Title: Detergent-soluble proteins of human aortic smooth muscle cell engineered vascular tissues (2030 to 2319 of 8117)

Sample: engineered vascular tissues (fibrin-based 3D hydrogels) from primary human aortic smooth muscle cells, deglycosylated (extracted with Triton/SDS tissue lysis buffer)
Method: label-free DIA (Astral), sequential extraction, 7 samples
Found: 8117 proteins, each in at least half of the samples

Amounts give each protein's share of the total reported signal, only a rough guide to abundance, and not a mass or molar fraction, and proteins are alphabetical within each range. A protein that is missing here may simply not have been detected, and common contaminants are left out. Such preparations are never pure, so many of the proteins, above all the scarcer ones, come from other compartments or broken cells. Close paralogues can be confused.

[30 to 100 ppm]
Symbol,Protein name,Usual location
ABHD11,sn-1-specific diacylglycerol lipase ABHD11,mitochondrion
ACACA,Acetyl-CoA carboxylase 1,cytoplasm and cytosol
ACAD9,"Complex I assembly factor ACAD9, mitochondrial",mitochondrion
ACOT13,Acyl-coenzyme A thioesterase 13,cytoplasm and cytosol
ACSF2,"Medium-chain acyl-CoA ligase ACSF2, mitochondrial",mitochondrion
ACTL6A,Actin-like protein 6A,nucleus
ACYP1,Acylphosphatase-1,
ADI1,Acireductone dioxygenase,cytoplasm and nucleus
ADPRS,ADP-ribosylhydrolase ARH3,nucleus and cytoplasm
AHNAK2,Protein AHNAK2,nucleus
ANKFY1,Rabankyrin-5,cytoplasm and endosome membrane
AP1G1,AP-1 complex subunit gamma-1,Golgi and cytoplasmic vesicle
APOOL,MICOS complex subunit MIC27,mitochondrion
ARAP1,"Arf-GAP with Rho-GAP domain, ANK repeat and PH domain-containing protein 1",cytoplasm and Golgi
ARF5,ADP-ribosylation factor 5,Golgi and cytoplasm
ARFIP1,Arfaptin-1,Golgi
ARHGAP18,Rho GTPase-activating protein 18,cytoplasm
ARMC10,Armadillo repeat-containing protein 10,endoplasmic reticulum and mitochondrion
ARMCX1,Armadillo repeat-containing X-linked protein 1,mitochondrion
ASL,Argininosuccinate lyase,
ATP13A3,Polyamine-transporting ATPase 13A3,recycling endosome membrane and early endosome membrane
ATP2C1,Calcium-transporting ATPase type 2C member 1,Golgi
ATP6AP1,V-type proton ATPase subunit S1,endoplasmic reticulum and cytoplasmic vesicle
ATRAID,All-trans retinoic acid-induced differentiation factor,nucleus and cell membrane
ATXN10,Ataxin-10,cytoplasm and perinuclear region
B3GAT3,Galactosylgalactosylxylosylprotein 3-beta-glucuronosyltransferase 3,Golgi
BCKDHA,"2-oxoisovalerate dehydrogenase subunit alpha, mitochondrial",mitochondrion
BIN1,Myc box-dependent-interacting protein 1,nucleus and cytoplasm
BLTP2,Bridge-like lipid transfer protein family member 2,cell membrane and endoplasmic reticulum
BROX,BRO1 domain-containing protein BROX,nucleus
C11orf54,Ester hydrolase C11orf54,nucleus and cytoplasm
C5H12orf57,Protein C10,cytoplasm
CAB39,Calcium-binding protein 39,cytoplasm
CCDC50,Coiled-coil domain-containing protein 50,cytoplasm
CCDC80,Coiled-coil domain-containing protein 80,secreted and extracellular space
CCDC93,Coiled-coil domain-containing protein 93,early endosome
CD2AP,CD2-associated protein,cytoplasm and cytoskeleton
CD58,Lymphocyte function-associated antigen 3,cell membrane
CD99,CD99 antigen,membrane
CDCP1,CUB domain-containing protein 1,cell membrane and secreted
CFH,Complement factor H,secreted
CHD4,Chromodomain-helicase-DNA-binding protein 4,nucleus and cytoplasm
CIAPIN1,Anamorsin,cytoplasm and nucleus
CISD1,CDGSH iron-sulfur domain-containing protein 1,mitochondrion
CISD2,CDGSH iron-sulfur domain-containing protein 2,endoplasmic reticulum and mitochondrion
CKAP5,Cytoskeleton-associated protein 5,cytoplasm and cytoskeleton
CLIP1,CAP-Gly domain-containing linker protein 1,cytoplasm and cytoskeleton
CLPP,"ATP-dependent Clp protease proteolytic subunit, mitochondrial",mitochondrion
CMAS,N-acylneuraminate cytidylyltransferase,nucleus
CNBP,CCHC-type zinc finger nucleic acid binding protein,nucleus and cytoplasm
CNTNAP1,Contactin-associated protein 1,membrane and cell junction
COASY,Bifunctional coenzyme A synthase,cytoplasm and mitochondrion
COX7A2L,"Cytochrome c oxidase subunit 7A2-like, mitochondrial",mitochondrion
CPSF7,Cleavage and polyadenylation specificity factor subunit 7,nucleus and cytoplasm
CPT2,"Carnitine O-palmitoyltransferase 2, mitochondrial",mitochondrion
CSK,Tyrosine-protein kinase CSK,cytoplasm and cell membrane
CSNK1A1,Casein kinase I isoform alpha,cytoplasm and cytoskeleton
CSNK2A1,Casein kinase II subunit alpha,nucleus
CST3,Cystatin-C,secreted
CUL2,Cullin-2,nucleus
CUL5,Cullin-5,nucleus
CXCL8,Interleukin-8,secreted
CYB5A,Cytochrome b5,endoplasmic reticulum and microsome membrane
DBT,"Lipoamide acyltransferase component of branched-chain alpha-keto acid dehydrogenase complex, mitochondrial",mitochondrion
DCBLD2,"Discoidin, CUB and LCCL domain-containing protein 2",membrane
DGKA,Diacylglycerol kinase alpha,cytoplasm and cytosol
DHRS7,Dehydrogenase/reductase SDR family member 7,endoplasmic reticulum
DNAJB1,DnaJ homolog subfamily B member 1,cytoplasm and nucleus
DNAJB4,DnaJ homolog subfamily B member 4,cytoplasm and cell membrane
DNAJC11,DnaJ homolog subfamily C member 11,mitochondrion
DTD1,D-aminoacyl-tRNA deacylase 1,nucleus and cytoplasm
EBNA1BP2,Probable rRNA-processing protein EBP2,nucleus and nucleolus
EDEM3,ER degradation-enhancing alpha-mannosidase-like protein 3,endoplasmic reticulum
EIF2A,Eukaryotic translation initiation factor 2A,
EIF2B3,Translation initiation factor eIF2B subunit gamma,cytoplasm and cytosol
EIF4G3,Eukaryotic translation initiation factor 4 gamma 3,
EMC4,ER membrane protein complex subunit 4,endoplasmic reticulum
ENSA,Alpha-endosulfine,cytoplasm
ERC1,ELKS/Rab6-interacting/CAST family member 1,cytoplasm and cytoskeleton
ERGIC2,Endoplasmic reticulum-Golgi intermediate compartment protein 2,endoplasmic reticulum and Golgi
EXOC1,Exocyst complex component 1,midbody and midbody ring
EXOC3,Exocyst complex component 3,cytoplasm and perinuclear region
EXOC8,Exocyst complex component 8,cytoplasm and perinuclear region
FAHD1,"Oxaloacetate tautomerase FAHD1, mitochondrial",mitochondrion and cytoplasm
FAM50A,Protein FAM50A,nucleus
FAM98B,Protein FAM98B,nucleus and cytoplasm
FBLN5,Fibulin-5,secreted and extracellular space
FCGRT,IgG receptor FcRn large subunit p51,cell membrane and endosome membrane
FKBP15,FK506-binding protein 15,cytoplasm and cell projection
FKBP8,Peptidyl-prolyl cis-trans isomerase FKBP8,mitochondrion
FNDC3A,Fibronectin type-III domain-containing protein 3A,Golgi
FNTA,Protein farnesyltransferase/geranylgeranyltransferase type-1 subunit alpha,
FXR1,RNA-binding protein FXR1,cytoplasm and cytoplasmic ribonucleoprotein granule
GALNT7,N-acetylgalactosaminyltransferase 7,Golgi
GAPVD1,GTPase-activating protein and VPS9 domain-containing protein 1,membrane and endosome
GAR1,H/ACA ribonucleoprotein complex subunit 1,nucleus and nucleolus
GATD1,Glutamine amidotransferase-like class 1 domain-containing protein 1,secreted and early endosome
GCDH,"Glutaryl-CoA dehydrogenase, mitochondrial",mitochondrion
GFPT2,Glutamine--fructose-6-phosphate aminotransferase [isomerizing] 2,
GIT2,ARF GTPase-activating protein GIT2,
GLA,Alpha-galactosidase A,lysosome
GLT8D2,Glycosyltransferase 8 domain-containing protein 2,membrane
GOLGA3,Golgin subfamily A member 3,cytoplasm and Golgi
GOPC,Golgi-associated PDZ and coiled-coil motif-containing protein,cytoplasm and Golgi
GOT1,"Aspartate aminotransferase, cytoplasmic",cytoplasm
GSTM1,Glutathione S-transferase Mu 1,cytoplasm
GSTZ1,Maleylacetoacetate isomerase,cytoplasm
GTF2I,General transcription factor II-I,cytoplasm and nucleus
HCCS,Holocytochrome c-type synthase,mitochondrion and membrane
HDGFL2,Hepatoma-derived growth factor-related protein 2,nucleus and cytoplasm
HECTD1,E3 ubiquitin-protein ligase HECTD1,
HERC4,Probable E3 ubiquitin-protein ligase HERC4,cytoplasm and cytosol
HK2,Hexokinase-2,mitochondrion and cytoplasm
HLA-H,"Putative HLA class I histocompatibility antigen, alpha chain H",cell membrane
HMGN1,Non-histone chromosomal protein HMG-14,nucleus and cytoplasm
HS1BP3,HCLS1-binding protein 3,
HS2ST1,Heparan sulfate 2-O-sulfotransferase 1,Golgi
HSDL2,Hydroxysteroid dehydrogenase-like protein 2,peroxisome and mitochondrion
HTATIP2,Protein HTATIP2,cytoplasm
IFI35,Interferon-induced 35 kDa protein,cytoplasm and nucleus
IGF2BP1,Insulin-like growth factor 2 mRNA-binding protein 1,nucleus and cytoplasm
IL6ST,Interleukin-6 receptor subunit beta,cell membrane and secreted
INS,Insulin,secreted
ISG15,Ubiquitin-like protein ISG15,cytoplasm and secreted
ISLR,Immunoglobulin superfamily containing leucine-rich repeat protein,secreted
ISOC1,Isochorismatase domain-containing protein 1,
ITGA1,Integrin alpha-1,membrane
ITGA11,Integrin alpha-11,membrane
ITPA,Inosine triphosphate pyrophosphatase,cytoplasm
JTB,Protein JTB,membrane and mitochondrion
LDLR,Low-density lipoprotein receptor,cell membrane and membrane
LMAN2L,VIP36-like protein,endoplasmic reticulum and Golgi
LMBRD1,Lysosomal cobalamin transport escort protein LMBD1,endoplasmic reticulum and lysosome
LMNB1,Lamin-B1,nucleus
LPCAT1,Lysophosphatidylcholine acyltransferase 1,endoplasmic reticulum and Golgi
LRRC40,Leucine-rich repeat-containing protein 40,
MACF1,"Microtubule-actin cross-linking factor 1, isoforms 1/2/3/4/5",cytoplasm and cytoskeleton
MCCC2,"Methylcrotonoyl-CoA carboxylase beta chain, mitochondrial",mitochondrion
MEMO1,Protein MEMO1,
MGAT1,"Alpha-1,3-mannosyl-glycoprotein 2-beta-N-acetylglucosaminyltransferase",Golgi and cytoplasm
MGAT2,"Alpha-1,6-mannosyl-glycoprotein 2-beta-N-acetylglucosaminyltransferase",Golgi
MICAL2,[F-actin]-monooxygenase MICAL2,nucleus and cytoplasm
MMAB,Corrinoid adenosyltransferase MMAB,mitochondrion
MPI,Mannose-6-phosphate isomerase,cytoplasm
MRPL1,Large ribosomal subunit protein uL1m,mitochondrion
MRPL24,Large ribosomal subunit protein uL24m,mitochondrion
MRPL39,Large ribosomal subunit protein mL39,mitochondrion
MRPL43,Large ribosomal subunit protein mL43,mitochondrion
MRPL45,Large ribosomal subunit protein mL45,mitochondrion
MRPL47,Large ribosomal subunit protein uL29m,mitochondrion
MRPS16,Small ribosomal subunit protein bS16m,mitochondrion
MRPS18B,Small ribosomal subunit protein mS40,mitochondrion
MRPS2,Small ribosomal subunit protein uS2m,mitochondrion
MRPS27,Small ribosomal subunit protein mS27,cytoplasm and mitochondrion
MTX1,Metaxin-1,membrane and mitochondrion
MYO6,Unconventional myosin-VI,Golgi and nucleus
MYO9B,Unconventional myosin-IXb,cytoplasm and cell cortex
NAPG,Gamma-soluble NSF attachment protein,membrane and Golgi
NAXE,NAD(P)H-hydrate epimerase,mitochondrion and secreted
NBAS,NBAS subunit of NRZ tethering complex,cytoplasm and endoplasmic reticulum
NCK1,SH2/SH3 adapter protein NCK1,cytoplasm and endoplasmic reticulum
NDUFA6,NADH dehydrogenase [ubiquinone] 1 alpha subcomplex subunit 6,mitochondrion
NDUFB2,"NADH dehydrogenase [ubiquinone] 1 beta subcomplex subunit 2, mitochondrial",mitochondrion
NDUFS6,"NADH dehydrogenase [ubiquinone] iron-sulfur protein 6, mitochondrial",mitochondrion
NEK9,Serine/threonine-protein kinase Nek9,cytoplasm and nucleus
NFKB2,Nuclear factor NF-kappa-B p100 subunit,nucleus and cytoplasm
NFS1,Cysteine desulfurase,mitochondrion and cytoplasm
NFU1,"NFU1 iron-sulfur cluster scaffold homolog, mitochondrial",mitochondrion and cytoplasm
NHERF1,Na(+)/H(+) exchange regulatory cofactor NHE-RF1,cytoplasm and apical cell membrane
NID1,Nidogen-1,secreted and extracellular space
NIPSNAP2,Protein NipSnap homolog 2,mitochondrion
NRDC,Nardilysin,mitochondrion and cell projection
NUP214,Nuclear pore complex protein Nup214,nucleus and nuclear pore complex
PACS1,Phosphofurin acidic cluster sorting protein 1,Golgi
PACSIN2,Protein kinase C and casein kinase substrate in neurons protein 2,cytoplasm and cytoskeleton
PALS2,Protein PALS2,membrane
PAM16,Mitochondrial import inner membrane translocase subunit TIM16,mitochondrion
PARP1,Poly [ADP-ribose] polymerase 1,chromosome and nucleus
PCCB,"Propionyl-CoA carboxylase beta chain, mitochondrial",mitochondrion
PCNP,PEST proteolytic signal-containing nuclear protein,nucleus
PDE12,"2',5'-phosphodiesterase 12",mitochondrion
PDGFRA,Platelet-derived growth factor receptor alpha,cell membrane and cell projection
PDGFRB,Platelet-derived growth factor receptor beta,cell membrane and cytoplasmic vesicle
PDPR,"Pyruvate dehydrogenase phosphatase regulatory subunit, mitochondrial",mitochondrion
PGAM5,"Serine/threonine-protein phosphatase PGAM5, mitochondrial",mitochondrion
PHF5A,PHD finger-like domain-containing protein 5A,nucleus
PIGS,GPI-anchor transamidase component PIGS,endoplasmic reticulum
PIP4K2A,Phosphatidylinositol 5-phosphate 4-kinase type-2 alpha,cell membrane and nucleus
PIP4P1,"Type 1 phosphatidylinositol 4,5-bisphosphate 4-phosphatase",late endosome membrane and lysosome
PITHD1,PITH domain-containing protein 1,cytoplasm
PKIG,cAMP-dependent protein kinase inhibitor gamma,
PLAA,Phospholipase A-2-activating protein,nucleus and cytoplasm
PLEKHO2,Pleckstrin homology domain-containing family O member 2,
PMVK,Phosphomevalonate kinase,cytoplasm and cytosol
PPCS,Phosphopantothenate--cysteine ligase,
PPM1F,Protein phosphatase 1F,
PRKDC,DNA-dependent protein kinase catalytic subunit,nucleus and nucleolus
PRKG1,cGMP-dependent protein kinase 1,cytoplasm
PRMT5,Protein arginine N-methyltransferase 5,cytoplasm and nucleus
PRNP,Major prion protein,cell membrane and Golgi
PRPF40A,Pre-mRNA-processing factor 40 homolog A,nucleus
PSMD10,26S proteasome non-ATPase regulatory subunit 10,cytoplasm and nucleus
QPCTL,Glutaminyl-peptide cyclotransferase-like protein,Golgi
RABGGTA,Geranylgeranyl transferase type-2 subunit alpha,
RABL3,Rab-like protein 3,
RAE1,mRNA export factor RAE1,cytoplasm and nucleus
RBBP9,Serine hydrolase RBBP9,
RBM14,RNA-binding protein 14,nucleus and nucleolus
RCC2,Protein RCC2,nucleus and nucleolus
RELA,Transcription factor p65,nucleus and cytoplasm
RETSAT,"All-trans-retinol 13,14-reductase",endoplasmic reticulum
RHOT2,Mitochondrial Rho GTPase 2,mitochondrion
RNMT,mRNA cap guanine-N(7) methyltransferase,nucleus
RP2,Protein XRP2,cell membrane and cell projection
RPA1,Replication protein A 70 kDa DNA-binding subunit,nucleus and pml body
RPA2,Replication protein A 32 kDa subunit,nucleus and pml body
RPE,Ribulose-phosphate 3-epimerase,
S100A9,Protein S100-A9,secreted and cytoplasm
SAP18,Histone deacetylase complex subunit SAP18,nucleus and cytoplasm
SART3,"Spliceosome associated factor 3, U4/U6 recycling protein",nucleus and nucleoplasm
SCAMP1,Secretory carrier-associated membrane protein 1,Golgi and recycling endosome membrane
SCAMP2,Secretory carrier-associated membrane protein 2,Golgi and recycling endosome membrane
SCARB1,Scavenger receptor class B member 1,cell membrane and membrane
SCO1,"Protein SCO1 homolog, mitochondrial",mitochondrion
SEC24A,Protein transport protein Sec24A,cytoplasmic vesicle and copii-coated vesicle membrane
SEC24B,Protein transport protein Sec24B,cytoplasmic vesicle and copii-coated vesicle membrane
SEC63,Translocation protein SEC63 homolog,endoplasmic reticulum
SELENOF,Selenoprotein F,endoplasmic reticulum
SERF2,Small EDRK-rich factor 2,
SERPINB9,Serpin B9,cytoplasm
SF3A2,Splicing factor 3A subunit 2,nucleus
SKIC8,Superkiller complex protein 8,nucleus and cytoplasm
SLC12A9,Solute carrier family 12 member 9,cell membrane and lysosome
SLC16A3,Monocarboxylate transporter 4,cell membrane and basolateral cell membrane
SLC27A4,Long-chain fatty acid transport protein 4,endoplasmic reticulum
SLC2A3,"Solute carrier family 2, facilitated glucose transporter member 3",cell membrane and perikaryon
SLC4A7,Sodium bicarbonate cotransporter 3,basolateral cell membrane and apical cell membrane
SMAD3,Mothers against decapentaplegic homolog 3,cytoplasm and nucleus
SMAP,Small acidic protein,
SNX4,Sorting nexin-4,early endosome membrane
SNX8,Sorting nexin-8,early endosome membrane
SORBS3,Vinexin,cell junction and cytoplasm
SP100,Nuclear autoantigen Sp-100,nucleus and pml body
SRRM2,Serine/arginine repetitive matrix protein 2,nucleus
SRSF10,Serine/arginine-rich splicing factor 10,nucleus and cytoplasm
SRSF6,Serine/arginine-rich splicing factor 6,nucleus
SRSF9,Serine/arginine-rich splicing factor 9,nucleus
SYNJ2,Synaptojanin-2,cytoplasm and cell membrane
TBC1D15,TBC1 domain family member 15,cytoplasm
TECR,Very-long-chain enoyl-CoA reductase,endoplasmic reticulum
TEX264,Testis-expressed protein 264,endoplasmic reticulum and cytoplasmic vesicle
THUMPD1,THUMP domain-containing protein 1,
TIA1,Cytotoxic granule associated RNA binding protein TIA1,nucleus and cytoplasm
TJP1,Tight junction protein 1,cell membrane and cell junction
TJP2,Tight junction protein 2,cell junction and adherens junction
TMEM263,Transmembrane protein 263,membrane
TMX4,Thioredoxin-related transmembrane protein 4,nucleus and endoplasmic reticulum
TNS3,Tensin-3,cell junction and focal adhesion
TOMM5,Mitochondrial import receptor subunit TOM5 homolog,mitochondrion
TP53BP1,TP53-binding protein 1,nucleus and chromosome
TPBG,Trophoblast glycoprotein,cell membrane
TRA2A,Transformer-2 protein homolog alpha,nucleus
TRNT1,"CCA tRNA nucleotidyltransferase 1, mitochondrial",mitochondrion and cytoplasm
TSFM,"Elongation factor Ts, mitochondrial",mitochondrion
TSPAN6,Tetraspanin-6,membrane
TSPAN8,Tetraspanin-8,cell membrane
TUBG1,Tubulin gamma-1 chain,cytoplasm and cytoskeleton
UACA,Uveal autoantigen with coiled-coil domains and ankyrin repeats,nucleus and cytoplasm
UBE2L6,Ubiquitin/ISG15-conjugating enzyme E2 L6,
UBL5,Ubiquitin-like protein 5,cytoplasm and nucleus
UBXN1,UBX domain-containing protein 1,cytoplasm
UBXN4,UBX domain-containing protein 4,endoplasmic reticulum and nucleus
UCHL3,Ubiquitin carboxyl-terminal hydrolase isozyme L3,cytoplasm
UFC1,Ubiquitin-fold modifier-conjugating enzyme 1,
UMPS,Uridine 5'-monophosphate synthase,
UNC45A,Protein unc-45 homolog A,cytoplasm and perinuclear region
USP10,Ubiquitin carboxyl-terminal hydrolase 10,cytoplasm and nucleus
VPS13C,Intermembrane lipid transfer protein VPS13C,mitochondrion and lipid droplet
VPS25,Vacuolar protein-sorting-associated protein 25,cytoplasm and endosome membrane
VPS28,Vacuolar protein sorting-associated protein 28 homolog,cell membrane and late endosome membrane
VPS4A,Vacuolar protein sorting-associated protein 4A,late endosome membrane and midbody
VWF,von Willebrand factor,secreted and extracellular space
WASHC2A,WASH complex subunit 2A,early endosome membrane and cell membrane
WASHC3,WASH complex subunit 3,early endosome
WASHC4,WASH complex subunit 4,early endosome
WIPI1,WD repeat domain phosphoinositide-interacting protein 1,Golgi and endosome
WNK1,Serine/threonine-protein kinase WNK1,cytoplasm and nucleus
YIF1B,Protein YIF1B,endoplasmic reticulum and Golgi
ZNF207,BUB3-interacting and GLEBS motif-containing protein ZNF207,nucleus and chromosome
ZNRD2,Protein ZNRD2,cytoplasm